**BP2471, Replication-associated recombination protein A, Bordetella pertussis**

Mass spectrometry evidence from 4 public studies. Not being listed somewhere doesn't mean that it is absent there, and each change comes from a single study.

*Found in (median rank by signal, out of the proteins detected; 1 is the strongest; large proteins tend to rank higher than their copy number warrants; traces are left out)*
  cultured cells; no. 790 of 1500 (4 studies, 520 to 880)

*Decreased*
  hfq deletion vs wild type, both in iron-replete medium — Bordetella pertussis Tohama I cultured in Steiner-Scholte medium — 2-fold (n=4)
  hfq deletion vs wild type, both in iron-depleted medium — Bordetella pertussis Tohama I cultured in Steiner-Scholte medium — 2.2-fold (n=4)